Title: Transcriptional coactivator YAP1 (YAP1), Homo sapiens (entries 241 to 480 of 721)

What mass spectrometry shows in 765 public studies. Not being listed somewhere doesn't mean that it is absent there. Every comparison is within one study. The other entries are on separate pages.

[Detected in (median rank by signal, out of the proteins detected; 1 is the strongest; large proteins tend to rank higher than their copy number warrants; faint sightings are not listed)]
• 1BR3-hTERT cells [rank 2400 of 7400 (1 study)]
• C3A cells [rank 1700 of 3400 (1 study)]
• embryoid bodies [rank 2400 of 7200 (1 study)]
• HepG2 cells [rank 2300 of 6700 (16 studies, middle half 1900 to 3300)]
• U2OS cells [rank 2300 of 6400 (15 studies, middle half 2000 to 2400)]
• Panc 10.05 cells [rank 2100 of 5500 (1 study)]
• skeletal muscle myotubes [rank 1600 of 3300 (1 study)]
• MDA-MB-231-LM2 cells [rank 2200 of 5600 (1 study)]
• LPS141 cells [rank 2400 of 6600 (1 study)]
• MIA PaCa-2 cells [rank 2300 of 6100 (9 studies, middle half 2100 to 3200)]
• head and neck squamous cell carcinoma tumor [rank 2800 of 9200 (1 study)]
• pericytes (Homo sapiens with Human immunodeficiency virus 1 with Severe acute respiratory syndrome coronavirus 2) [rank 2300 of 6500 (1 study)]
• colon cancer cells [rank 2300 of 6100 (1 study)]
• HaCaT cells (Homo sapiens with Human alphaherpesvirus 1) [rank 2200 of 5800 (1 study)]
• WM-266-4 cells [rank 1500 of 2500 (1 study)]
• BT-474 cells [rank 2300 of 6100 (3 studies, 2000 to 2300)]
• iPSC-derived astrocytes [rank 2400 of 6900 (2 studies, 1600 to 3300)]
• cardiac fibroblasts [rank 1800 of 3900 (1 study)]
• 2-cell embryo [rank 2300 of 6100 (1 study)]
• cardiac microtissue [rank 1700 of 3300 (1 study)]
• cerebral organoids [rank 2400 of 6500 (6 studies, 1400 to 4300)]
• bone marrow mesenchymal progenitor cells [rank 1800 of 3500 (1 study)]
• 22Rv1 cells [rank 2100 of 5100 (5 studies, 640 to 3900)]
• cholangiocytes [rank 2600 of 7500 (1 study)]
• OE33 cells [rank 2200 of 5500 (1 study)]
• SiHa cells (Homo sapiens with Human papillomavirus type 16) [rank 1900 of 3900 (1 study)]
• placenta [rank 1500 of 2500 (1 study)]
• HCT116 cells [rank 2300 of 5700 (26 studies, middle half 1900 to 2900)]
• HUVEC [rank 2800 of 8500 (3 studies, 2300 to 4200)]
• tonsil [rank 2200 of 5000 (1 study)]
• A431/CCKBR cells [rank 1800 of 3500 (1 study)]
• naive pluripotent stem cells [rank 2000 of 4300 (1 study)]
• liver endothelial cells [rank 2900 of 8400 (1 study)]
• heart left ventricle [rank 2300 of 5600 (2 studies, 1800 to 2900)]
• ERα-CALUX cells [rank 2100 of 4700 (1 study)]
• aortic endothelial cells [rank 2900 of 8600 (1 study)]
• PL45 cells [rank 1600 of 2500 (1 study)]
• melanoma [rank 2700 of 7400 (2 studies, 2600 to 2800)]
• SK-MEL-239 cells [rank 2200 of 4700 (1 study)]
• UPMM2 cells [rank 1700 of 3000 (1 study)]
• THP-1 macrophages [rank 1800 of 3200 (2 studies, 310 to 3300)]
• lung tumor [rank 2200 of 4700 (3 studies, 2100 to 2300)]
• left atrium [rank 2300 of 5300 (1 study)]
• liver metastasis [rank 2700 of 7000 (1 study)]
• AGS cells [rank 2300 of 5300 (3 studies, 1600 to 2500)]
• colorectal cancer organoids [rank 2500 of 6200 (3 studies, 1700 to 4300)]
• HEK293T cells [rank 2400 of 5800 (29 studies, middle half 1900 to 2900)]
• LNCaP cells [rank 2600 of 6600 (3 studies, 2400 to 4300)]
• PEO1 cells [rank 2500 of 6300 (1 study)]
• BxPC-3 cells [rank 1900 of 3300 (3 studies, 1400 to 1900)]
• adrenal gland [rank 2700 of 6900 (2 studies, 2400 to 2900)]
• breast [rank 2600 of 6600 (2 studies, 2000 to 3300)]
• breast cell lines [rank 1600 of 2300 (1 study)]
• HT-1080 cells [rank 2600 of 6600 (4 studies, 2300 to 4200)]
• SNU-423 cells [rank 2600 of 6600 (1 study)]
• brain endothelial cells [rank 3000 of 8500 (1 study)]
• induced hepatocytes [rank 2500 of 5900 (1 study)]
• pluripotent stem cells [rank 2500 of 5600 (1 study)]
• adipose-derived stem cells [rank 1800 of 3100 (1 study)]
• podocytes [rank 1600 of 2400 (1 study)]
• A549-ACE2 cells (Homo sapiens with Severe acute respiratory syndrome-related coronavirus) [rank 2500 of 5700 (1 study)]
• neural stem cells [rank 3000 of 8400 (2 studies, 2600 to 3500)]
• ARPE-19 cells [rank 2700 of 6600 (2 studies, 1800 to 3600)]
• triple-negative breast cancer cells [rank 1600 of 2300 (1 study)]
• HT-29 cells [rank 2900 of 7500 (5 studies, 2100 to 4100)]
• intestinal epithelial cell monolayers [rank 2500 of 5500 (1 study)]
• MNT-1 cells [rank 2500 of 5800 (2 studies, 1900 to 3200)]
• Hep3B2.1-7 cells [rank 2700 of 6600 (1 study)]
• JSQ-3 cells [rank 1900 of 3300 (1 study)]
• HAP1 cells [rank 2800 of 7100 (8 studies, middle half 2200 to 3100)]
• ChiPS4 cells [rank 2100 of 3900 (1 study)]
• HPAC cells [rank 1700 of 2400 (3 studies, 990 to 2200)]
• kidney tubulointerstitium [rank 2800 of 6800 (1 study)]
• epidermal keratinocytes [rank 1700 of 2600 (2 studies, 840 to 2600)]
• A-498 cells [rank 3000 of 7400 (1 study)]
• kidney tubules [rank 2400 of 5000 (1 study)]
• iPSC-derived midbrain dopaminergic neurons [rank 2900 of 6800 (2 studies, 2800 to 2900)]
• astrocytes [rank 2000 of 3200 (2 studies, 1200 to 2700)]
• RERF-LC-KJ cells [rank 2000 of 3300 (1 study)]
• A549 cells (Homo sapiens with Simian adenovirus Y25 with Severe acute respiratory syndrome coronavirus 2) [rank 2800 of 6400 (1 study)]
• nasal epithelium ALI culture [rank 2300 of 4300 (1 study)]
• RD cells [rank 3100 of 7700 (2 studies, 2900 to 3300)]
• A375 cells [rank 2800 of 6200 (9 studies, middle half 2500 to 4000)]
• SKOV3-IP1 cells [rank 2800 of 6300 (1 study)]
• metastatic pancreatic ductal adenocarcinoma tumor [rank 2900 of 7000 (1 study)]
• nasal epithelium ALI culture (Homo sapiens with Severe acute respiratory syndrome coronavirus 2) [rank 2300 of 4300 (1 study)]
• LS174T cells [rank 2100 of 3500 (1 study)]
• internal thoracic artery endothelial cells [rank 1900 of 3000 (1 study)]
• NCH82 cells [rank 1800 of 2600 (1 study)]
• kidney tubular epithelial cells [rank 3400 of 9200 (1 study)]
• epithelial cells [rank 1900 of 2900 (1 study)]
• iPSC-derived cardiac cells [rank 2900 of 6800 (1 study)]
• breast tumor [rank 2500 of 4900 (3 studies, 1800 to 4200)]
• foreskin fibroblasts [rank 1900 of 3000 (3 studies, 990 to 2200)]
• MEL202 R625G-DEG cells [rank 3200 of 7900 (1 study)]
• osteoblasts [rank 3000 of 7100 (1 study)]
• RKO cells [rank 2900 of 6500 (6 studies, 1900 to 3800)]
• EA.hy926 cells [rank 3200 of 7900 (2 studies, 3100 to 3300)]
• left ventricle [rank 2600 of 5000 (3 studies, 2400 to 3200)]
• pericytes [rank 2900 of 6500 (1 study)]
• Flp-In 293 cells [rank 3200 of 7700 (1 study)]
• mitral valve [rank 2000 of 3000 (1 study)]
• WM239A cells [rank 3100 of 7200 (1 study)]
• telencephalic organoids [rank 2800 of 5900 (1 study)]
• kidney endothelial cells [rank 3400 of 8500 (1 study)]
• lung endothelial cells [rank 3400 of 8500 (1 study)]
• VL-17A cells [rank 2900 of 6100 (1 study)]
• HCC1937 cells [rank 2400 of 4100 (1 study)]
• HSC-6 cells [rank 2100 of 3200 (1 study)]
• colon organoids [rank 3200 of 7500 (1 study)]
• valve interstitial cells [rank 3200 of 7600 (1 study)]
• hepatic stellate cells [rank 3000 of 6400 (1 study)]
• DKFZ-BT66 cells [rank 2800 of 5700 (1 study)]
• stem cell-derived cardiomyocyte aggregates [rank 2400 of 4000 (1 study)]
• intestinal organoid monolayers (Homo sapiens with microbial community) [rank 3000 of 6300 (1 study)]
• Huh7 xenograft tumor (Homo sapiens with Mus musculus) [rank 2500 of 4400 (1 study)]
• iPSC-derived neuronal cells [rank 3300 of 7600 (1 study)]
• 143B cells [rank 2500 of 4500 (1 study)]
• jejunal mucosa [rank 3000 of 6400 (1 study)]
• H4 cells [rank 2700 of 5100 (1 study)]
• IMR-90 cells [rank 3300 of 7500 (1 study)]
• coronary artery endothelial cells [rank 2600 of 4800 (2 studies, 2500 to 2800)]
• NCI-H1568 cells [rank 3200 of 7200 (1 study)]
• SK-MEL-2 cells [rank 3100 of 6600 (1 study)]
• HEK293A cells [rank 2500 of 4400 (1 study)]
• A549 cells [rank 3100 of 6400 (21 studies, middle half 2700 to 3600)]
• BT-20 cells [rank 3500 of 8100 (1 study)]
• glioma stem cells [rank 3600 of 8500 (2 studies, 2400 to 4700)]
• iPSC-derived astrocytes (Homo sapiens with JC polyomavirus) [rank 3400 of 7600 (1 study)]
• KYSE-270 cells [rank 3500 of 8300 (1 study)]
• Huh7 cells (Homo sapiens with SARS coronavirus) [rank 3100 of 6500 (1 study)]
• MCF-7 cells [rank 3300 of 7000 (14 studies, middle half 3000 to 3800)]
• cortical organoids [rank 2700 of 4900 (2 studies, 2600 to 2800)]
• GAMG cells [rank 3300 of 7000 (2 studies, 2900 to 3600)]
• SU.86.86 cells [rank 3500 of 7900 (1 study)]
• UPMD2 cells [rank 2200 of 3200 (1 study)]
• HCCLM3 cells [rank 3000 of 5800 (1 study)]
• colon [rank 2700 of 4800 (3 studies, 1400 to 2900)]
• honeycomb cyst airway [rank 2300 of 3500 (1 study)]
• HEK293 cells [rank 3300 of 7000 (25 studies, middle half 2400 to 4300)]
• LM2 cells [rank 3400 of 7400 (1 study)]
• patient-derived tumoroids [rank 3200 of 6600 (1 study)]
• kidney cortex [rank 3100 of 6200 (1 study)]
• A549-ACE2 cells [rank 2900 of 5400 (2 studies, 2500 to 3400)]
• A549-ACE2 cells (Homo sapiens with Severe acute respiratory syndrome coronavirus 2) [rank 3000 of 5400 (2 studies, 2600 to 3300)]
• brain organoids (Homo sapiens with Oropouche virus) [rank 2900 of 5200 (1 study)]
• A549 cells (Homo sapiens with Severe acute respiratory syndrome coronavirus 2) [rank 3100 of 6000 (2 studies, 2800 to 3500)]
• C-28/I2 cells [rank 2500 of 3800 (1 study)]
• SCaBER cells [rank 3000 of 5400 (1 study)]
• Huh7 cells (Homo sapiens with Severe acute respiratory syndrome coronavirus 2) [rank 3200 of 5900 (2 studies, 1100 to 5300)]
• colorectal adenoma [rank 3000 of 5200 (2 studies, 2400 to 3600)]
• urothelial tumor cells [rank 2500 of 3700 (1 study)]
• cervical squamous cell carcinoma cells [rank 3400 of 6300 (1 study)]
• entorhinal cortex [rank 2900 of 4800 (1 study)]
• organotypic epidermis [rank 3500 of 6700 (1 study)]
• bone marrow mesenchymal stem cells [rank 3600 of 7100 (1 study)]
• Huh7 cells (Homo sapiens with MERS coronavirus) [rank 3500 of 6900 (1 study)]
• A549-hACE2 cells [rank 3500 of 6700 (1 study)]
• blastocyst [rank 3300 of 5800 (1 study)]
• HSMM-C3 cells [rank 2800 of 4100 (1 study)]
• A549-hACE2 cells (Homo sapiens with Severe acute respiratory syndrome coronavirus 2) [rank 3500 of 6700 (1 study)]
• glioblastoma cells [rank 3700 of 7200 (3 studies, 2600 to 4400)]
• OV231 cells [rank 3700 of 7200 (1 study)]
• U-87 MG cells [rank 3700 of 7400 (3 studies, 1300 to 4000)]
• GP2d cells [rank 3400 of 6200 (1 study)]
• liver [rank 3400 of 6100 (5 studies, 2400 to 4100)]
• KM12 cells [rank 3600 of 6700 (1 study)]
• MCF7 and T47D cells [rank 3800 of 7400 (1 study)]
• interventricular septum [rank 3300 of 5400 (1 study)]
• cultured cancer cells [rank 4100 of 8300 (1 study)]
• fibroblasts (Homo sapiens with Human betaherpesvirus 5) [rank 3700 of 6900 (1 study)]
• A549 cells (Homo sapiens with Influenza A virus) [rank 4100 of 8600 (3 studies, 2800 to 4300)]
• pancreas [rank 3600 of 6300 (2 studies, 2900 to 4200)]
• anterior lens capsule [rank 3300 of 5500 (1 study)]
• induced neurons [rank 3700 of 6500 (2 studies, 2000 to 5300)]
• Ewing sarcoma xenograft tumors (Homo sapiens with Mus musculus) [rank 3400 of 5600 (1 study)]
• TIG-3 cells [rank 3700 of 6700 (1 study)]
• medulloblastoma [rank 3900 of 7200 (1 study)]
• SaOS-2 cells [rank 3800 of 7000 (1 study)]
• NCI-H292 cells [rank 3600 of 6000 (1 study)]
• dermal lymphatic endothelial cells [rank 3200 of 4600 (1 study)]
• osteosarcoma cells [rank 4000 of 7100 (1 study)]
• LGG275 astrocytoma cells [rank 3400 of 5300 (1 study)]
• cardiac endothelial cells [rank 4300 of 8400 (1 study)]
• blood outgrowth endothelial cells [rank 4300 of 8300 (1 study)]
• Hs 578T cells [rank 3600 of 5600 (2 studies, 3300 to 3900)]
• A375R cells [rank 3600 of 5600 (1 study)]
• myotubes [rank 3300 of 4800 (1 study)]
• HEK293T cells (Homo sapiens with Severe acute respiratory syndrome coronavirus 2) [rank 3500 of 5200 (1 study)]
• umbilical vein endothelial cells [rank 3700 of 5900 (3 studies, 1200 to 3900)]
• brain microvascular endothelial cells [rank 3400 of 4900 (3 studies, 2600 to 5000)]
• giant cell tumor of bone cells [rank 4100 of 7000 (1 study)]
• liver sinusoidal endothelial cells [rank 4100 of 6800 (1 study)]
• MelJuSo cells [rank 4000 of 6700 (1 study)]
• HFFF-TERT fibroblasts (Homo sapiens with human cytomegalovirus) [rank 3800 of 5800 (1 study)]
• jejunal enterocytes [rank 4000 of 6200 (1 study)]
• N/TERT-1 keratinocytes [rank 4200 of 6900 (1 study)]
• GSC456 glioblastoma stem cells [rank 4300 of 7000 (1 study)]
• proximal tubular epithelial cells [rank 4100 of 6400 (1 study)]
• exocrine pancreas [rank 4200 of 6700 (1 study)]
• colon goblet cells [rank 4200 of 6800 (1 study)]
• pleura [rank 3900 of 5500 (1 study)]
• HEK293 Flp-In cells [rank 4800 of 8400 (1 study)]
• SH-SY5Y cells [rank 5200 of 9400 (3 studies, 1900 to 6100)]
• SW1463 cells [rank 5000 of 8600 (1 study)]
• placenta barrier model [rank 4700 of 7200 (1 study)]
• KM12C cells [rank 4600 of 6800 (1 study)]
• Jurkat cells [rank 5100 of 8300 (2 studies)]
• SK-N-BE(2) cells [rank 4900 of 7600 (1 study)]
• mammary xenograft tumor (Homo sapiens with Mus musculus) [rank 5100 of 8100 (1 study)]
• MV4-11 cells [rank 4900 of 7400 (1 study)]
• LNCaP AI cells [rank 4700 of 6700 (1 study)]
• iPSC-derived neural cells [rank 5300 of 8300 (1 study)]
• 293T cells (Homo sapiens with Severe acute respiratory syndrome coronavirus 2) [rank 5100 of 7600 (1 study)]
• 293T cells [rank 5100 of 7600 (1 study)]
• T-REx-293 cells [rank 5600 of 8900 (1 study)]
• Merkel cell carcinoma xenograft tumor (Homo sapiens with Mus musculus) [rank 6300 of 11000 (1 study)]
• iPSC-derived dopaminergic neurons [rank 5700 of 8800 (1 study)]
• Flp-In T-REx 293 cells [rank 5700 of 8300 (1 study)]

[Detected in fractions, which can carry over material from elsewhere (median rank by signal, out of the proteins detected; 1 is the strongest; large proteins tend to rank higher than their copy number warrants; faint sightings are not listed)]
• fibroblasts, cytosol [rank 630 of 6100 (1 study)]
• fibroblasts, cytosol (Homo sapiens with Murine respirovirus) [rank 670 of 5900 (1 study)]
• HEK293T cells, gel filtration complex fractions [rank 360 of 1500 (1 study)]
• MDA-MB-231 cells, membranes [rank 680 of 4300 (1 study)]
• hippocampus, RIPA buffer extract [rank 690 of 4200 (1 study)]
• hippocampus, lysis buffer extract [rank 760 of 4300 (1 study)]
• colorectal cancer cell lines, culture medium [rank 740 of 4100 (1 study)]
• foreskin fibroblasts, cytoplasm [rank 920 of 5900 (1 study)]
• BxPC-3 cells, culture medium [rank 730 of 2600 (1 study)]
• HEK293F cells, cytosol [rank 800 of 2900 (1 study)]
• engineered vascular tissue, soluble extract [rank 1400 of 8100 (1 study)]
• cancer-associated fibroblasts, culture medium [rank 990 of 4100 (1 study)]
• MDA-MB-231 cells, cytosol [rank 1000 of 4200 (1 study)]
• HEK293F cells, microsomes [rank 920 of 3500 (1 study)]
• retina, lysis buffer extract [rank 1100 of 4400 (1 study)]
• lung cancer cell lines, culture medium [rank 1100 of 4100 (1 study)]
• LS1034 cells, culture medium [rank 1700 of 5700 (1 study)]
• IMR-90 cells, soluble fraction [rank 2000 of 7100 (1 study)]

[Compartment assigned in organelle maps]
• cytosol [U2OS cells, NCI-H2009 cells, HFFF2 cells, SGBS adipocytes, SGBS preadipocytes, iPSC-CMs, A549 cells]
• cytosol, including cytoskeleton [HCC827 cells, MCF7 cells, NCI-H322 cells]

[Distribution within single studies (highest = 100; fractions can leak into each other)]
• pleura cancer cell lines 100, stomach cancer cell lines 89, soft tissue cancer cell lines 85, esophagus cancer cell lines 81, down to haematopoietic and lymphoid cancer cell lines 9